SAMD1, Sterile alpha motif domain-containing protein 1, Homo sapiens [Q6SPF0] (entries 1 to 181 of 363)

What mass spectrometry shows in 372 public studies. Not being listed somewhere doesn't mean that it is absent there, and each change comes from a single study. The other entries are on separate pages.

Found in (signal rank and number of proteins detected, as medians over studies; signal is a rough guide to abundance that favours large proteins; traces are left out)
- D283 Med cells  rank 1600 of 9600 (1 study)
- Merkel cell carcinoma xenograft tumor (Homo sapiens with Mus musculus)  rank 2000 of 11000 (1 study)
- vertebra bone marrow  rank 1600 of 5400 (1 study)
- hESC-derived organoids  rank 1800 of 7200 (1 study)
- cancer cell lines  rank 1900 of 7300 (1 study)
- MD55A3 cells  rank 2100 of 7700 (1 study)
- MAST109 cells  rank 2300 of 8700 (1 study)
- KMS-34 cells  rank 1800 of 4700 (1 study)
- skeletal muscle fibers  rank 1600 of 3200 (1 study)
- pelvis bone marrow  rank 2100 of 5500 (1 study)
- Mast97 cells  rank 2700 of 8700 (1 study)
- ventricular zone  rank 1500 of 2600 (1 study)
- CD34+ hematopoietic stem/progenitor cells  rank 2500 of 7000 (1 study)
- KCNR cells  rank 2800 of 8700 (1 study)
- HD-MB03 cells  rank 2100 of 4300 (2 studies, 1900 to 2200)
- medulloblastoma tumor  rank 2900 of 8300 (1 study)
- HL-60 cells  rank 2400 of 5600 (2 studies, 1900 to 3000)
- mobilized peripheral blood CD34+ cells  rank 3000 of 8300 (1 study)
- LS180 cells  rank 3500 of 11000 (1 study)
- CD4+ T cells  rank 2900 of 7700 (2 studies, 2000 to 3900)
- 1321N1 cells  rank 3500 of 11000 (1 study)
- neuroblastoma cells  rank 2100 of 3800 (1 study)
- trophectoderm-like cells  rank 3200 of 8600 (1 study)
- prostate cancer cells  rank 3400 of 9600 (1 study)
- neutrophils  rank 1700 of 2500 (1 study)
- A2780 cells  rank 3000 of 7600 (2 studies)
- EA.hy926 cells  rank 3100 of 7900 (2 studies, 2700 to 3600)
- iPSC-derived cardiomyocytes  rank 3700 of 11000 (1 study)
- SF188 cells  rank 1900 of 2800 (1 study)
- Burkitt lymphoma tumor  rank 2500 of 4900 (1 study)
- KYSE-270 cells  rank 3300 of 8300 (1 study)
- RPMI-8226 cells  rank 2900 of 6200 (2 studies, 2500 to 3200)
- neurons  rank 2800 of 5800 (1 study)
- double-positive cells  rank 2800 of 5800 (1 study)
- skull bone marrow  rank 2400 of 4300 (1 study)
- KM12L4a cells  rank 2800 of 5600 (1 study)
- HEL cells  rank 2700 of 5500 (1 study)
- SEM cells  rank 3300 of 8100 (1 study)
- HCT-15 cells  rank 2800 of 5900 (2 studies, 2000 to 3700)
- vertebra  rank 2800 of 5700 (1 study)
- SH-SY5Y cells  rank 3200 of 7500 (11 studies, middle half 3000 to 3500)
- BT-549 cells  rank 3200 of 7500 (1 study)
- SaOS-2 cells  rank 3100 of 7000 (1 study)
- SUM159PT cells  rank 3100 of 6800 (2 studies, 2500 to 3700)
- NB1 cells  rank 3500 of 8300 (2 studies, 2800 to 4100)
- MFM223 and MDA-MB-231 cells  rank 3200 of 6900 (1 study)
- BE(2)-C cells  rank 3300 of 7400 (1 study)
- 22Rv1 cells  rank 2900 of 5600 (6 studies, 2100 to 3700)
- neural stem cells  rank 3600 of 8400 (2 studies, 3100 to 4000)
- skin tumor  rank 3200 of 6500 (1 study)
- NCI-H929 cells  rank 3600 of 8500 (1 study)
- OCI-Ly1 cells  rank 3500 of 7900 (1 study)
- PeTa cells  rank 2400 of 3700 (1 study)
- U-937 cells  rank 3100 of 6100 (4 studies, 2500 to 3700)
- TT cells  rank 3600 of 8100 (1 study)
- MCF-7 cells  rank 3400 of 7000 (14 studies, middle half 2900 to 3600)
- VL-17A cells  rank 3200 of 6100 (1 study)
- SK-N-BE(2) cells  rank 3300 of 6600 (2 studies, 2300 to 4300)
- NT2-D1 cells  rank 2900 of 4800 (1 study)
- telencephalic organoids  rank 3200 of 5900 (1 study)
- cultured cancer cells  rank 3800 of 8300 (1 study)
- tumor  rank 3300 of 6200 (1 study)
- HEK293T cells  rank 3500 of 7200 (17 studies, middle half 3300 to 4200)
- DAOY cells  rank 3500 of 7000 (1 study)
- Kasumi-1 cells  rank 3000 of 5200 (2 studies, 2500 to 3500)
- HAP1 cells  rank 3500 of 7100 (10 studies, middle half 2800 to 3800)
- TEX cells  rank 3400 of 6800 (1 study)
- medulloblastoma  rank 3700 of 7700 (2 studies, 2800 to 4500)
- HT-1080 cells  rank 3900 of 8500 (2 studies, 3500 to 4300)
- HaCaT cells  rank 4000 of 9000 (2 studies, 3700 to 4300)
- MM.1S cells  rank 3500 of 6800 (5 studies, 3100 to 5200)
- Jurkat cells  rank 3700 of 7500 (8 studies, middle half 3400 to 4200)
- KBM-7 cells  rank 3700 of 7500 (1 study)
- OPM-2 cells  rank 3900 of 8100 (1 study)
- A375 cells  rank 3500 of 6500 (8 studies, middle half 2800 to 3700)
- breast tumor  rank 3000 of 4900 (1 study)
- SCC13 cells  rank 2900 of 4400 (1 study)
- RC-K8 cells  rank 3900 of 7800 (1 study)
- MCF7 and T47D cells  rank 3800 of 7400 (1 study)
- KM12SM cells  rank 3700 of 6700 (1 study)
- COR-L24 cells  rank 4100 of 8500 (1 study)
- HEK293 cells  rank 3800 of 7300 (21 studies, middle half 3300 to 4400)
- JeKo-1 cells  rank 3300 of 5500 (1 study)
- pelvis  rank 3300 of 5400 (1 study)
- SK-N-BE(2)-C cells  rank 3100 of 4700 (1 study)
- NB4 cells  rank 3500 of 6000 (1 study)
- AML cells  rank 3500 of 6000 (1 study)
- HCT116 cells  rank 3700 of 6700 (13 studies, middle half 3300 to 4000)
- MOLT-4 cells  rank 3400 of 5600 (2 studies, 2800 to 4000)
- Ewing sarcoma cells  rank 3900 of 7300 (1 study)
- cerebral organoids  rank 3800 of 7200 (4 studies, 2400 to 5100)
- BT-20 cells  rank 4100 of 8100 (1 study)
- K562 cells  rank 3800 of 7000 (12 studies, middle half 3100 to 4300)
- UT-7 cells  rank 3500 of 5900 (1 study)
- 293T cells (Homo sapiens with Severe acute respiratory syndrome coronavirus 2)  rank 4000 of 7600 (1 study)
- lymphoma cell lines  rank 4400 of 9100 (1 study)
- U1 cells (Homo sapiens with Human immunodeficiency virus 1)  rank 3700 of 6400 (1 study)
- MOLM-13 cells  rank 4000 of 7600 (2 studies)
- lung adenocarcinoma cells  rank 3900 of 7100 (2 studies, 1900 to 5800)
- HMC3 cells  rank 4100 of 8100 (2 studies, 3800 to 4500)
- OV231 cells  rank 3900 of 7200 (1 study)
- 293T cells  rank 4000 of 7600 (1 study)
- QBI-293 cells  rank 3900 of 7000 (1 study)
- MDA-MB-468 cells  rank 4300 of 8800 (2 studies, 4300 to 4400)
- A431 cells  rank 4200 of 8000 (2 studies, 3400 to 5000)
- MIA PaCa-2 cells  rank 3800 of 6500 (4 studies, 3500 to 4600)
- KM12C cells  rank 3800 of 6800 (1 study)
- EOL-1 cells  rank 3600 of 5900 (1 study)
- HEL92.1.7 cells  rank 3600 of 5800 (1 study)
- embryonic stem cells  rank 4200 of 8100 (4 studies, 3300 to 4500)
- LP-1 cells  rank 4200 of 8100 (1 study)
- iPSC-derived neuronal cells  rank 4100 of 7600 (1 study)
- ME-1 cells  rank 3600 of 5800 (1 study)
- SK-MEL-147 cells  rank 4200 of 8000 (1 study)
- leukemic stem/progenitor cells  rank 4200 of 7800 (1 study)
- PLB-985 cells  rank 3600 of 5900 (1 study)
- exocrine pancreas  rank 3900 of 6700 (1 study)
- IMR-90 cells  rank 4100 of 7500 (1 study)
- neural progenitor cells  rank 4100 of 7300 (3 studies, 2700 to 5200)
- jejunal enteroids  rank 3900 of 6700 (1 study)
- OCI-AML5 cells  rank 3700 of 5900 (1 study)
- OCI-AML3 cells  rank 3500 of 5200 (2 studies, 2800 to 4100)
- SK-N-BE(2) cells (Homo sapiens with Human alphaherpesvirus 3)  rank 3600 of 5600 (1 study)
- Flp-In T-REx 293 cells  rank 4400 of 8300 (1 study)
- NCI-H2030 cells  rank 4300 of 7900 (1 study)
- gastric cancer cell lines  rank 4200 of 7500 (1 study)
- JJN-3 cells  rank 4400 of 8400 (1 study)
- THP-1 cells  rank 3800 of 6000 (7 studies, 2300 to 4100)
- LS174T cells  rank 3800 of 6000 (1 study)
- MEG-01 cells  rank 4200 of 7300 (2 studies, 3800 to 4500)
- RKO cells  rank 4200 of 7300 (3 studies, 2600 to 4200)
- Flp-In 293 cells  rank 4300 of 7700 (1 study)
- naive T cells  rank 3600 of 5400 (1 study)
- HT-29 cells  rank 4700 of 9100 (3 studies, 4500 to 4800)
- head and neck squamous cell carcinoma tumor  rank 4700 of 9200 (1 study)
- skull  rank 3500 of 5100 (1 study)
- iPSC-derived neurons  rank 4500 of 8100 (3 studies, 4200 to 5700)
- KM12 cells  rank 4100 of 6700 (1 study)
- PL-21 cells  rank 3800 of 5700 (1 study)
- CD8+ CAR-T cells  rank 4000 of 6400 (1 study)
- A549 cells  rank 4500 of 8000 (7 studies, 2200 to 6400)
- SNU-C5 cells  rank 4500 of 8000 (1 study)
- SNU-C5 cells (Homo sapiens with Escherichia coli)  rank 4800 of 9100 (1 study)
- MDA-MB-231 cells  rank 3900 of 5900 (7 studies, 3600 to 5000)
- RS4;11 cells  rank 3900 of 5800 (1 study)
- U2OS cells  rank 4500 of 7800 (6 studies, 3400 to 5400)
- NCI-H1975 cells  rank 4500 of 7900 (1 study)
- SU.86.86 cells  rank 4500 of 7900 (1 study)
- mesenchymal stem cells  rank 4200 of 6900 (2 studies, 3800 to 4700)
- iPSC-derived cardiac cells  rank 4200 of 6800 (1 study)
- Ramos cells  rank 4200 of 6600 (1 study)
- SD-1 cells  rank 3900 of 5700 (1 study)
- iPSC-derived midbrain progenitor cells  rank 4200 of 6700 (1 study)
- colon cancer cells  rank 4100 of 6100 (1 study)
- melanoma cells  rank 4500 of 7400 (1 study)
- fibroblasts  rank 4500 of 7500 (2 studies, 3900 to 5100)
- LM2 cells  rank 4500 of 7400 (1 study)
- aortic endothelial cells  rank 4800 of 8600 (1 study)
- HFFF-TERT fibroblasts (Homo sapiens with Human betaherpesvirus 5)  rank 4600 of 7800 (1 study)
- A549-ACE2 cells  rank 4200 of 6300 (1 study)
- ML-2 cells  rank 4000 of 5800 (1 study)
- SW1990 cells  rank 4400 of 7000 (1 study)
- Huh7 cells  rank 4500 of 7500 (6 studies, 4000 to 6700)
- foreskin fibroblasts  rank 5000 of 9000 (1 study)
- SK-MEL-28 cells  rank 5500 of 11000 (1 study)
- SW480 cells  rank 4500 of 7400 (4 studies, 3900 to 4900)
- A549-ACE2 cells (Homo sapiens with Severe acute respiratory syndrome coronavirus 2)  rank 4200 of 6300 (1 study)
- LNCaP AI cells  rank 4300 of 6700 (1 study)
- MelJuSo cells  rank 4300 of 6700 (1 study)
- LNCaP cells  rank 4200 of 6300 (2 studies, 3800 to 4700)
- luminal progenitor cells  rank 4000 of 5800 (1 study)
- Huh7 cells (Homo sapiens with Severe acute respiratory syndrome coronavirus 2)  rank 4600 of 7600 (1 study)
- SIG-M5 cells  rank 4000 of 5800 (1 study)
- PEO1 cells  rank 4200 of 6300 (1 study)
- SW1463 cells  rank 4900 of 8600 (1 study)
- T-REx-293 cells  rank 5000 of 8900 (1 study)
- KG-1 cells  rank 4200 of 6000 (1 study)
- embryoid bodies  rank 4600 of 7200 (1 study)
- induced pluripotent stem cells  rank 4800 of 7900 (7 studies, 4100 to 5600)
- N/TERT-1 keratinocytes  rank 4500 of 6900 (1 study)
- T-ALL cells  rank 4600 of 7500 (1 study)